== galE_2 (UDP-glucose 4-epimerase), Acinetobacter baumannii ==

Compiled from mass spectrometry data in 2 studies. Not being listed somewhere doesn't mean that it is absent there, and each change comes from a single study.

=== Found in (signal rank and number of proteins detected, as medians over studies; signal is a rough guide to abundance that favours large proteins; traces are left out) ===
cultured cells — rank 590 of 1600 (2 studies, 540 to 640)

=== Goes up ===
surA skp degP triple knockout vs wild type, in whole-cell lysates of Acinetobacter baumannii AB5075 grown in LB: 2.4-fold (n=3)
surA skp degP triple knockout vs wild type, in membrane fractions of Acinetobacter baumannii AB5075 grown in LB: 3.1-fold (n=3)